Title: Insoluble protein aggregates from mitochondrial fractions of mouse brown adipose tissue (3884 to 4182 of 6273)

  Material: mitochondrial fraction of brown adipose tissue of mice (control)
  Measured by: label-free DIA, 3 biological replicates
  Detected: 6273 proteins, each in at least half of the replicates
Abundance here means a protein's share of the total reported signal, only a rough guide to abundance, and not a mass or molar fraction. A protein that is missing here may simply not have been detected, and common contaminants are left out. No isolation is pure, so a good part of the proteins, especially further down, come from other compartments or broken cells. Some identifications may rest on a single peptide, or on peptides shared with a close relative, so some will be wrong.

  Cables1 (CDK5 and ABL1 enzyme substrate 1)	12 ppm, known location: nucleus and cytoplasm
  Kpna6 (Importin subunit alpha-7)	12 ppm, known location: cytoplasm
  Pnkp (Bifunctional polynucleotide phosphatase/kinase)	12 ppm, known location: nucleus
  Myef2 (Myelin expression factor 2)	12 ppm, known location: nucleus
  Mdm1 (Nuclear protein MDM1)	12 ppm, known location: nucleus and cytoplasm
  Jtb (Protein JTB)	12 ppm, known location: membrane and mitochondrion
  Prkca (Protein kinase C)	12 ppm
  Triobp (TRIO and F-actin-binding protein)	12 ppm, known location: nucleus and cytoplasm
  Mtfmt (Methionyl-tRNA formyltransferase, mitochondrial)	12 ppm, known location: mitochondrion
  Pick1 (PRKCA-binding protein)	12 ppm, known location: cytoplasm and perinuclear region
  Prmt1 (Protein arginine N-methyltransferase 1)	12 ppm, known location: nucleus and nucleoplasm
  Slc25a26 (Mitochondrial S-adenosylmethionine carrier protein)	12 ppm, known location: mitochondrion
  Gnb5 (Guanine nucleotide-binding protein subunit beta-5)	12 ppm, known location: membrane
  Snx12 (Sorting nexin-12)	12 ppm
  Clstn3 (Calsyntenin-3)	12 ppm, known location: postsynaptic cell membrane and endoplasmic reticulum
  Atp11c (Phospholipid-transporting ATPase 11C)	12 ppm, known location: cell membrane and endoplasmic reticulum
  Kiaa0319l (Dyslexia-associated protein KIAA0319-like protein)	12 ppm, known location: cytoplasmic granule membrane and Golgi
  Mapkap1 (Target of rapamycin complex 2 subunit MAPKAP1)	12 ppm, known location: cell membrane and endoplasmic reticulum
  Cnot7 (CCR4-NOT transcription complex subunit 7)	12 ppm, known location: nucleus and cytoplasm
  Rnpep (Aminopeptidase B)	12 ppm, known location: secreted
  Dimt1 (Dimethyladenosine transferase)	12 ppm, known location: nucleus and nucleoplasm
  Thrap3 (Thyroid hormone receptor-associated protein 3)	12 ppm, known location: nucleus and nucleoplasm
  Aadac (Arylacetamide deacetylase)	12 ppm, known location: endoplasmic reticulum and microsome membrane
  Sgce (Epsilon-sarcoglycan)	12 ppm, known location: cell membrane and sarcolemma
  Kel (Kell blood group glycoprotein homolog)	12 ppm, known location: cell membrane
  Mroh1 (Maestro heat-like repeat-containing protein family member 1)	12 ppm, known location: lysosome
  Prelid1 (PRELI domain-containing protein 1, mitochondrial)	12 ppm, known location: mitochondrion
  Foxo1 (Forkhead box protein O1)	12 ppm, known location: cytoplasm and nucleus
  Svil (Supervillin)	12 ppm, known location: cell membrane and cytoplasm
  Cavin4 (Caveolae-associated protein 4)	12 ppm, known location: cytoplasm and myofibril
  Mgat4b (Alpha-1,3-mannosyl-glycoprotein 4-beta-N-acetylglucosaminyltransferase B)	12 ppm, known location: Golgi
  Fuom (Fucose mutarotase)	12 ppm
  Wls (Protein wntless homolog)	12 ppm, known location: Golgi and cytoplasmic vesicle membrane
  Smpd4 (Sphingomyelin phosphodiesterase 4)	12 ppm, known location: endoplasmic reticulum and Golgi
  H2-Q7 (H-2 class I histocompatibility antigen, Q7 alpha chain)	12 ppm, known location: membrane
  Mlxipl (Carbohydrate-responsive element-binding protein)	12 ppm, known location: nucleus
  Ranbp9 (Ran-binding protein 9)	12 ppm, known location: cytoplasm and cell membrane
  Ttc5 (Tetratricopeptide repeat protein 5)	12 ppm, known location: nucleus and cytoplasm
  Evl (Ena/VASP-like protein)	12 ppm, known location: cytoplasm and cytoskeleton
  Babam2 (BRISC and BRCA1-A complex member 2)	12 ppm, known location: cytoplasm and nucleus
  Psen1 (Presenilin-1)	12 ppm, known location: endoplasmic reticulum and Golgi
  Tecpr2 (Tectonin beta-propeller repeat-containing 2)	12 ppm
  Mrc2 (C-type mannose receptor 2)	12 ppm, known location: membrane
  Pwp1 (Periodic tryptophan protein 1 homolog)	12 ppm, known location: nucleus and nucleolus
  Pgp (Glycerol-3-phosphate phosphatase)	12 ppm
  Serping1 (Plasma protease C1 inhibitor)	12 ppm, known location: secreted
  TCAIM (T-cell activation inhibitor, mitochondrial)	12 ppm, known location: mitochondrion
  Mboat7 (Membrane-bound acylglycerophosphatidylinositol O-acyltransferase MBOAT7)	12 ppm, known location: endoplasmic reticulum
  Spg11 (Spatacsin)	12 ppm, known location: cytoplasm and cytosol
  M6pr (Cation-dependent mannose-6-phosphate receptor)	12 ppm, known location: lysosome
  Abcf3 (ATP-binding cassette sub-family F member 3)	12 ppm
  Ncdn (Neurochondrin)	12 ppm, known location: cytoplasm and cytosol
  Ppp4c (Serine/threonine-protein phosphatase 4 catalytic subunit)	12 ppm, known location: cytoplasm and nucleus
  Csf1r (Macrophage colony-stimulating factor 1 receptor)	12 ppm, known location: cell membrane
  Bin2 (Bridging integrator 2)	12 ppm, known location: cytoplasm and cell projection
  Myo1f (Myosin-1F-like protein)	12 ppm
  Kras (GTPase KRas)	12 ppm, known location: cell membrane and endomembrane system
  Slc39a11 (Zinc transporter ZIP11)	12 ppm, known location: cell membrane and nucleus
  Bst1 (ADP-ribosyl cyclase/cyclic ADP-ribose hydrolase)	12 ppm
  Pigh (Phosphatidylinositol N-acetylglucosaminyltransferase subunit H)	12 ppm, known location: cytoplasm
  Lbp (Lipopolysaccharide-binding protein)	12 ppm, known location: secreted and cytoplasmic granule membrane
  Gng11 (Guanine nucleotide-binding protein G(I)/G(S)/G(O) subunit gamma-11)	12 ppm, known location: cell membrane
  Rhbdd1 (Rhomboid-related protein 4)	12 ppm, known location: endoplasmic reticulum and mitochondrion
  Cebpzos (Protein CEBPZOS)	12 ppm, known location: mitochondrion
  Cars1 (Cysteine--tRNA ligase, cytoplasmic)	12 ppm, known location: cytoplasm
  Scamp4 (Secretory carrier-associated membrane protein 4)	12 ppm, known location: membrane
  Sting1 (Stimulator of interferon genes protein)	12 ppm, known location: endoplasmic reticulum and cytoplasm
  Grb2 (Growth factor receptor-bound protein 2)	12 ppm, known location: nucleus and cytoplasm
  Icam1 (Intercellular adhesion molecule 1)	12 ppm, known location: membrane
  Bpnt1 (3'(2'),5'-bisphosphate nucleotidase 1)	12 ppm
  Mbl2 (Mannose-binding protein C)	12 ppm, known location: secreted
  Txndc9 (Thioredoxin domain-containing protein 9)	12 ppm, known location: cytoplasm and nucleus
  Aga (N(4)-(beta-N-acetylglucosaminyl)-L-asparaginase)	12 ppm, known location: lysosome
  Qpctl (Glutaminyl-peptide cyclotransferase-like protein)	12 ppm, known location: Golgi
  Phkg2 (Phosphorylase b kinase gamma catalytic chain, liver/testis isoform)	12 ppm
  Usp4 (Ubiquitin carboxyl-terminal hydrolase 4)	12 ppm, known location: cytoplasm and nucleus
  Gmpr2 (GMP reductase 2)	12 ppm
  Col5a2 (Collagen alpha-2(V) chain)	12 ppm, known location: secreted and extracellular space
  Lrg1 (Leucine-rich HEV glycoprotein)	12 ppm
  Atp6ap1 (V-type proton ATPase subunit S1)	12 ppm, known location: endoplasmic reticulum and cytoplasmic vesicle
  Nop16 (Nucleolar protein 16)	12 ppm, known location: nucleus and nucleolus
  Kank3 (KN motif and ankyrin repeat domain-containing protein 3)	12 ppm
  Htatsf1 (17S U2 SnRNP complex component HTATSF1)	12 ppm, known location: nucleus and chromosome
  Lpp (Lipoma-preferred partner homolog)	12 ppm, known location: nucleus and cytoplasm
  Tspan8 (Tetraspanin-8)	12 ppm, known location: cell membrane
  Cog1 (Conserved oligomeric Golgi complex subunit 1)	12 ppm, known location: Golgi
  Hdac6 (Protein deacetylase HDAC6)	12 ppm, known location: cytoplasm and cytoskeleton
  Ppm1l (Protein phosphatase 1L)	12 ppm, known location: membrane
  Pum1 (Pumilio homolog 1)	12 ppm, known location: cytoplasm and p-body
  Mecp2 (Methyl-CpG-binding protein 2)	12 ppm, known location: nucleus
  Arhgap10 (Rho GTPase-activating protein 10)	12 ppm, known location: cytoplasm and perinuclear region
  Fbxo4 (F-box only protein 4)	12 ppm, known location: cytoplasm
  Lsp1 (Lymphocyte-specific protein 1)	12 ppm, known location: cell membrane
  Ppp1r12c (Protein phosphatase 1 regulatory subunit 12C)	12 ppm, known location: cytoplasm and cytoskeleton
  Angptl2 (Angiopoietin-related protein 2)	12 ppm, known location: secreted
  Ppp6r3 (Serine/threonine-protein phosphatase 6 regulatory subunit 3)	12 ppm, known location: cytoplasm and nucleus
  Dguok (Deoxyguanosine kinase, mitochondrial)	12 ppm, known location: mitochondrion and cytoplasm
  Slc9a9 (Sodium/hydrogen exchanger 9)	12 ppm, known location: late endosome membrane and cell membrane
  Cybc1 (Cytochrome b-245 chaperone 1)	12 ppm, known location: endoplasmic reticulum
  Ube2g2 (Ubiquitin-conjugating enzyme E2 G2)	12 ppm, known location: endoplasmic reticulum and lipid droplet
  Cdc42ep2 (Cdc42 effector protein 2)	12 ppm, known location: endomembrane system and cytoplasm
  Arhgef28 (Rho guanine nucleotide exchange factor 28)	12 ppm, known location: cytoplasm and cell membrane
  Chst12 (Carbohydrate sulfotransferase 12)	12 ppm, known location: Golgi
  Aspscr1 (Tether containing UBX domain for GLUT4)	12 ppm, known location: endomembrane system and endoplasmic reticulum
  Dapk3 (Death-associated protein kinase 3)	12 ppm, known location: nucleus and pml body
  Pelo (Protein pelota homolog)	12 ppm, known location: cytoplasm
  Tmf1 (TATA element modulatory factor)	12 ppm, known location: cytoplasm and nucleus
  Cdc16 (Cell division cycle protein 16 homolog)	12 ppm
  Adcy3 (Adenylate cyclase type 3)	12 ppm, known location: cell membrane and cell projection
  Elmo1 (Engulfment and cell motility protein 1)	12 ppm, known location: cytoplasm and cell membrane
  Zdhhc7 (Palmitoyltransferase ZDHHC7)	12 ppm, known location: Golgi
  Mat2a (S-adenosylmethionine synthase isoform type-2)	12 ppm
  Ankrd27 (Ankyrin repeat domain-containing protein 27)	12 ppm, known location: early endosome and late endosome
  Serpinb1a (Leukocyte elastase inhibitor A)	12 ppm, known location: secreted and cytoplasm
  Snu13 (NHP2-like protein 1)	12 ppm, known location: nucleus and nucleolus
  Degs1 (Sphingolipid delta(4)-desaturase DES1)	12 ppm, known location: mitochondrion and endoplasmic reticulum
  Dis3 (Exosome complex exonuclease RRP44)	12 ppm, known location: cytoplasm and nucleus
  Trpm4 (Transient receptor potential cation channel subfamily M member 4)	12 ppm, known location: cell membrane and endoplasmic reticulum
  Cmbl (Carboxymethylenebutenolidase homolog)	12 ppm, known location: cytoplasm and cytosol
  Slc25a39 (Mitochondrial glutathione transporter SLC25A39)	12 ppm, known location: mitochondrion
  Txnrd3 (Thioredoxin reductase 3)	12 ppm, known location: cytoplasm and nucleus
  Cd209f (CD209f antigen)	12 ppm
  Agtrap (Type-1 angiotensin II receptor-associated protein)	12 ppm, known location: endoplasmic reticulum and Golgi
  Cgrrf1 (Cell growth regulator with RING finger domain protein 1)	12 ppm, known location: nucleus and endoplasmic reticulum
  Homer3 (Homer protein homolog 3)	12 ppm, known location: cytoplasm and postsynaptic density
  Glb1l2 (Beta-galactosidase)	12 ppm
  Epg5 (Ectopic P granules protein 5 homolog)	12 ppm, known location: cytoplasm and perinuclear region
  Map3k11 (Mitogen-activated protein kinase kinase kinase 11)	12 ppm, known location: cytoplasm and cytoskeleton
  Tax1bp3 (Tax1-binding protein 3)	12 ppm, known location: cytoplasm and nucleus
  H2-Aa (H-2 class II histocompatibility antigen, A-B alpha chain)	12 ppm, known location: membrane
  Cep135 (Centrosomal protein of 135 kDa)	12 ppm, known location: cytoplasm and cytoskeleton
  Tbk1 (Serine/threonine-protein kinase TBK1)	12 ppm, known location: cytoplasm
  Glrx (Glutaredoxin-1)	12 ppm, known location: cytoplasm
  Zfpl1 (Zinc finger protein-like 1)	12 ppm, known location: Golgi
  Ythdf1 (YTH domain-containing family protein 1)	12 ppm, known location: cytoplasm and p-body
  Nprl2 (GATOR1 complex protein NPRL2)	12 ppm, known location: lysosome
  Mbl1 (Mannose-binding protein A)	12 ppm, known location: secreted
  Trim14 (Tripartite motif-containing protein 14)	12 ppm, known location: mitochondrion and cytoplasmic vesicle
  Ube3c (Ubiquitin-protein ligase E3C)	12 ppm
  Pomt1 (Protein O-mannosyl-transferase 1)	12 ppm, known location: endoplasmic reticulum
  Mrto4 (mRNA turnover protein 4 homolog)	12 ppm, known location: nucleus and nucleolus
  Nckap1l (Nck-associated protein 1-like)	12 ppm, known location: membrane and cytoplasm
  Ptpn11 (Tyrosine-protein phosphatase non-receptor type 11)	12 ppm, known location: cytoplasm
  Perm1 (PGC-1 and ERR-induced regulator in muscle protein 1)	12 ppm, known location: cytoplasm and nucleus
  Ctsz (Cathepsin Z)	12 ppm, known location: lysosome
  Ap5s1 (AP-5 complex subunit sigma-1)	12 ppm
  Klb (Beta-klotho)	12 ppm, known location: cell membrane
  Anapc4 (Anaphase-promoting complex subunit 4)	12 ppm, known location: nucleus
  Frmd8 (FERM domain-containing protein 8)	12 ppm, known location: cytoplasm and cytosol
  Frs2 (Fibroblast growth factor receptor substrate 2)	12 ppm, known location: membrane
  Riok3 (Serine/threonine-protein kinase RIO3)	12 ppm, known location: cytoplasm
  Skt (Sickle tail protein)	12 ppm, known location: cytoplasm and cytoskeleton
  Heca (Hdc homolog, cell cycle regulator)	12 ppm
  Sgca (Alpha-sarcoglycan)	12 ppm, known location: cell membrane and sarcolemma
  Elmod2 (ELMO domain-containing protein 2)	12 ppm
  Glmp (Glycosylated lysosomal membrane protein)	12 ppm, known location: lysosome
  Sbk2 (Serine/threonine-protein kinase SBK2)	12 ppm
  Map3k20 (Mitogen-activated protein kinase kinase kinase 20)	12 ppm, known location: cytoplasm and nucleus
  Ubfd1 (Ubiquitin domain-containing protein UBFD1)	12 ppm
  Dusp23 (Dual specificity protein phosphatase 23)	11 ppm, known location: cytoplasm and cytosol
  Rasal2 (RAS protein activator-like 2)	11 ppm
  Wdr11 (WD repeat-containing protein 11)	11 ppm, known location: cytoplasm and cytoskeleton
  Psme3 (Proteasome activator complex subunit 3)	11 ppm, known location: nucleus and cytoplasm
  Kdsr (3-ketodihydrosphingosine reductase)	11 ppm, known location: endoplasmic reticulum
  Tbc1d10a (TBC1 domain family member 10A)	11 ppm, known location: cell projection and microvillus
  Basp1 (Brain acid soluble protein 1)	11 ppm, known location: cell membrane and cell projection
  Iglc2 (Ig lambda-2 chain C region)	11 ppm
  Tshr (Thyrotropin receptor)	11 ppm, known location: cell membrane and basolateral cell membrane
  Selenon (Selenoprotein N)	11 ppm, known location: endoplasmic reticulum
  Inpp5a (Inositol polyphosphate-5-phosphatase A)	11 ppm, known location: cell membrane and cell projection
  Cant1 (Soluble calcium-activated nucleotidase 1)	11 ppm, known location: endoplasmic reticulum and Golgi
  Eml2 (Echinoderm microtubule-associated protein-like 2)	11 ppm, known location: cytoplasm and cytoskeleton
  Erlin1 (Erlin-1)	11 ppm, known location: endoplasmic reticulum
  Gramd4 (GRAM domain-containing protein 4)	11 ppm, known location: mitochondrion and endoplasmic reticulum
  Skic8 (Superkiller complex protein 8)	11 ppm, known location: nucleus and cytoplasm
  Pigu (GPI-anchor transamidase component PIGU)	11 ppm, known location: endoplasmic reticulum
  Cacnb1 (Calcium channel voltage-dependent subunit beta 1)	11 ppm
  Ppp4r1 (Serine/threonine-protein phosphatase 4 regulatory subunit 1)	11 ppm
  Xpo4 (Exportin-4)	11 ppm, known location: cytoplasm and nucleus
  Ahsa2 (Activator of 90 kDa heat shock protein ATPase homolog 2)	11 ppm
  Trappc6b (Trafficking protein particle complex subunit 6B)	11 ppm, known location: Golgi and endoplasmic reticulum
  Mkrn2 (E3 ubiquitin-protein ligase makorin-2)	11 ppm, known location: cytoplasm and nucleus
  Pex11g (Peroxisomal membrane protein 11C)	11 ppm, known location: peroxisome
  Sec24b (Sec24-related gene family, member B (S. cerevisiae))	11 ppm
  Slc25a13 (Electrogenic aspartate/glutamate antiporter SLC25A13, mitochondrial)	11 ppm, known location: mitochondrion
  Fhip2a (FHF complex subunit HOOK interacting protein 2A)	11 ppm
  Lrba (Lipopolysaccharide-responsive and beige-like anchor protein)	11 ppm
  Nhp2 (H/ACA ribonucleoprotein complex subunit 2)	11 ppm, known location: nucleus and nucleolus
  Nup205 (Nucleoporin 205)	11 ppm
  Ankle2 (Ankyrin repeat and LEM domain-containing protein 2)	11 ppm, known location: endoplasmic reticulum
  Ddt (D-dopachrome decarboxylase)	11 ppm, known location: cytoplasm
  Rab32 (Ras-related protein Rab-32)	11 ppm, known location: mitochondrion and cytoplasmic vesicle
  Aspa (Aspartoacylase)	11 ppm, known location: cytoplasm and nucleus
  Bnip2 (BCL2/adenovirus E1B 19 kDa protein-interacting protein 2)	11 ppm, known location: cytoplasm and perinuclear region
  Keap1 (Kelch-like ECH-associated protein 1)	11 ppm, known location: cytoplasm and nucleus
  Nsun4 (5-cytosine rRNA methyltransferase NSUN4)	11 ppm, known location: mitochondrion
  Atpsckmt (ATP synthase subunit C lysine N-methyltransferase)	11 ppm, known location: mitochondrion
  Orai1 (Calcium release-activated calcium channel protein 1)	11 ppm, known location: cell membrane and basolateral cell membrane
  Tubb1 (Tubulin beta-1 chain)	11 ppm, known location: cytoplasm and cytoskeleton
  Tmem245 (Transmembrane protein 245)	11 ppm, known location: membrane
  Dhx36 (ATP-dependent DNA/RNA helicase DHX36)	11 ppm, known location: nucleus and cytoplasm
  Pitpna (Phosphatidylinositol transfer protein alpha isoform)	11 ppm, known location: cytoplasm and nucleus
  Atox1 (Copper transport protein ATOX1)	11 ppm
  Aldh1l2 (Mitochondrial 10-formyltetrahydrofolate dehydrogenase)	11 ppm, known location: mitochondrion
  Mrap (Melanocortin-2 receptor accessory protein)	11 ppm, known location: cell membrane and endoplasmic reticulum
  Vwa1 (von Willebrand factor A domain-containing protein 1)	11 ppm, known location: secreted and extracellular space
  Adam17 (Disintegrin and metalloproteinase domain-containing protein 17)	11 ppm, known location: cell membrane and secreted
  Gprin3 (G protein-regulated inducer of neurite outgrowth 3)	11 ppm
  Pdzd8 (PDZ domain-containing protein 8)	11 ppm, known location: endoplasmic reticulum
  C7 (Complement component C7)	11 ppm, known location: secreted and target cell membrane
  Mapre2 (Microtubule-associated protein RP/EB family member 2)	11 ppm, known location: cytoplasm and cytoskeleton
  Ngly1 (Peptide-N(4)-(N-acetyl-beta-glucosaminyl)asparagine amidase)	11 ppm, known location: cytoplasm
  Slc25a29 (Mitochondrial basic amino acids transporter)	11 ppm, known location: mitochondrion
  Nnt (NAD(P) transhydrogenase, mitochondrial)	11 ppm, known location: mitochondrion
  Psmd14 (26S proteasome non-ATPase regulatory subunit 14)	11 ppm
  P4ha1 (Prolyl 4-hydroxylase subunit alpha-1)	11 ppm, known location: endoplasmic reticulum
  Ghr (Growth hormone receptor)	11 ppm, known location: cell membrane and secreted
  Snrnp200 (U5 small nuclear ribonucleoprotein 200 kDa helicase)	11 ppm, known location: nucleus
  Slc66a3 (Solute carrier family 66 member 3)	11 ppm, known location: membrane
  Lrrc8a (Volume-regulated anion channel subunit LRRC8A)	11 ppm, known location: cell membrane and lysosome
  Prkcq (Protein kinase C theta type)	11 ppm, known location: cytoplasm and cell membrane
  Tnrc6b (Trinucleotide repeat-containing gene 6B protein)	11 ppm, known location: cytoplasm and p-body
  Gusb (Beta-glucuronidase)	11 ppm, known location: lysosome and endoplasmic reticulum
  Fuca1 (Tissue alpha-L-fucosidase)	11 ppm, known location: lysosome
  Fam3c (Protein FAM3C)	11 ppm, known location: secreted and cytoplasmic vesicle
  Adss2 (Adenylosuccinate synthetase isozyme 2)	11 ppm, known location: cytoplasm and mitochondrion
  Prkci (Protein kinase C iota type)	11 ppm, known location: cytoplasm and membrane
  Fip1l1 (Pre-mRNA 3'-end-processing factor FIP1)	11 ppm, known location: nucleus
  Cep250 (Centrosome-associated protein CEP250)	11 ppm, known location: cytoplasm and perinuclear region
  Stat6 (Signal transducer and transcription activator 6)	11 ppm, known location: cytoplasm and nucleus
  Dop1b (Protein DOP1B)	11 ppm, known location: early endosome membrane and Golgi
  Fnbp1l (Formin-binding protein 1-like)	11 ppm, known location: cytoplasm and cytoskeleton
  F8a1 (40-kDa huntingtin-associated protein)	11 ppm, known location: cytoplasm and nucleus
  Polr1d (DNA-directed RNA polymerases I and III subunit RPAC2)	11 ppm
  Trappc1 (Trafficking protein particle complex subunit 1)	11 ppm, known location: Golgi and endoplasmic reticulum
  Cmtm4 (CKLF-like MARVEL transmembrane domain-containing protein 4)	11 ppm, known location: membrane
  Stradb (STE20-related kinase adapter protein beta)	11 ppm, known location: nucleus and cytoplasm
  Stam2 (Signal transducing adapter molecule 2)	11 ppm, known location: cytoplasm and early endosome membrane
  Rcbtb2 (RCC1 and BTB domain-containing protein 2)	11 ppm, known location: cytoplasmic vesicle and secretory vesicle
  Tor1a (Torsin-1A)	11 ppm, known location: endoplasmic reticulum and nucleus
  Hddc2 (5'-deoxynucleotidase HDDC2)	11 ppm
  Tmem70 (Transmembrane protein 70, mitochondrial)	11 ppm, known location: mitochondrion
  Uck1 (Uridine-cytidine kinase 1)	11 ppm
  Mief2 (Mitochondrial dynamics protein MID49)	11 ppm, known location: mitochondrion
  Il6st (Interleukin-6 receptor subunit beta)	11 ppm, known location: cell membrane
  Rai14 (Ankycorbin)	11 ppm, known location: cytoplasm and cytoskeleton
  Ddx23 (RNA helicase)	11 ppm
  Cog6 (Conserved oligomeric Golgi complex subunit 6)	11 ppm, known location: Golgi
  Bad (Bcl2-associated agonist of cell death)	11 ppm, known location: mitochondrion and cytoplasm
  Blvrb (Flavin reductase (NADPH))	11 ppm, known location: cytoplasm
  Tmem53 (Transmembrane protein 53)	11 ppm, known location: nucleus
  Ppip5k2 (Inositol hexakisphosphate and diphosphoinositol-pentakisphosphate kinase 2)	11 ppm, known location: cytoplasm and cytosol
  Ago1 (Protein argonaute-1)	11 ppm, known location: cytoplasm and p-body
  Fkbp11 (Peptidyl-prolyl cis-trans isomerase FKBP11)	11 ppm, known location: membrane
  Alg1 (Chitobiosyldiphosphodolichol beta-mannosyltransferase)	11 ppm, known location: endoplasmic reticulum
  Mospd2 (Motile sperm domain-containing protein 2)	11 ppm, known location: endoplasmic reticulum
  Gas6 (Growth arrest-specific protein 6)	11 ppm, known location: secreted
  Necap1 (Adaptin ear-binding coat-associated protein 1)	11 ppm, known location: cytoplasmic vesicle and clathrin-coated vesicle membrane
  Trim2 (Tripartite motif-containing protein 2)	11 ppm, known location: cytoplasm
  Mapk14 (Mitogen-activated protein kinase 14)	11 ppm, known location: cytoplasm and nucleus
  Tubgcp3 (Gamma-tubulin complex component 3)	11 ppm, known location: cytoplasm and cytoskeleton
  Rassf2 (Ras association domain-containing protein 2)	11 ppm, known location: nucleus and cytoplasm
  Ociad2 (OCIA domain-containing protein 2)	11 ppm, known location: endosome and mitochondrion
  Scamp1 (Secretory carrier-associated membrane protein 1)	11 ppm, known location: Golgi and recycling endosome membrane
  Gtpbp4 (GTP-binding protein 4)	11 ppm, known location: nucleus and nucleolus
  Adam15 (Disintegrin and metalloproteinase domain-containing protein 15)	11 ppm, known location: endomembrane system and cell junction
  Cxcl12 (Stromal cell-derived factor 1)	11 ppm, known location: secreted
  Plcd3 (1-phosphatidylinositol 4,5-bisphosphate phosphodiesterase delta-3)	11 ppm, known location: membrane and cytoplasm
  Timp3 (Metalloproteinase inhibitor 3)	11 ppm, known location: secreted and extracellular space
  Atp5if1 (ATPase inhibitor, mitochondrial)	11 ppm, known location: mitochondrion
  Hnrnpul1 (Heterogeneous nuclear ribonucleoprotein U-like protein 1)	11 ppm, known location: nucleus
  Herc4 (Probable E3 ubiquitin-protein ligase HERC4)	11 ppm, known location: cytoplasm and cytosol
  Gnpda1 (Glucosamine-6-phosphate deaminase 1)	11 ppm, known location: cytoplasm
  Ifitm3 (Interferon-induced transmembrane protein 3)	11 ppm, known location: cell membrane and late endosome membrane
  Lsm1 (U6 snRNA-associated Sm-like protein LSm1)	11 ppm, known location: cytoplasm and p-body
  Cfl2 (Cofilin-2)	11 ppm, known location: nucleus and cytoplasm
  Polb (DNA polymerase beta)	11 ppm, known location: nucleus and cytoplasm
  Mettl15 (12S rRNA N(4)-cytidine methyltransferase METTL15)	11 ppm, known location: mitochondrion
  Ankrd13a (Ankyrin repeat domain-containing protein 13A)	11 ppm, known location: cell membrane and late endosome
  Ppat (Amidophosphoribosyltransferase)	11 ppm
  Ablim3 (Actin-binding LIM protein 3)	11 ppm, known location: cytoplasm
  Ggnbp2 (Gametogenetin-binding protein 2)	11 ppm, known location: cytoplasmic vesicle
  Chid1 (Chitinase domain-containing protein 1)	11 ppm, known location: secreted and lysosome
  Bltp1 (Bridge-like lipid transfer protein family member 1)	11 ppm, known location: cell membrane and endoplasmic reticulum
  Cacfd1 (Calcium channel flower homolog)	11 ppm, known location: cell membrane and vesicle
  Lyplal1 (Lysophospholipase-like protein 1)	11 ppm, known location: cytoplasm and cytosol
  Ilf2 (Interleukin enhancer-binding factor 2)	11 ppm, known location: nucleus and nucleolus
  Grpel2 (GrpE protein homolog 2, mitochondrial)	11 ppm, known location: mitochondrion
  Atg2b (Autophagy-related protein 2 homolog B)	11 ppm, known location: preautophagosomal structure membrane and lipid droplet
  Ampd2 (AMP deaminase 2)	11 ppm
  Igkv8-24 (Immunoglobulin kappa chain variable 8-24)	11 ppm
  Qsox2 (Sulfhydryl oxidase 2)	11 ppm, known location: membrane
  Snx4 (Sorting nexin-4)	11 ppm, known location: early endosome and early endosome membrane
  Gimap8 (GTPase IMAP family member 8)	11 ppm, known location: endoplasmic reticulum and Golgi
  Gtf2b (Transcription initiation factor IIB)	11 ppm, known location: nucleus and chromosome
  Uqcr11 (Cytochrome b-c1 complex subunit 10)	11 ppm, known location: mitochondrion
  Cdc34 (Ubiquitin-conjugating enzyme E2 R1)	11 ppm, known location: cytoplasm and nucleus
  Pdxk (Pyridoxal kinase)	11 ppm, known location: cytoplasm and cytosol
  Haus6 (HAUS augmin-like complex, subunit 6)	11 ppm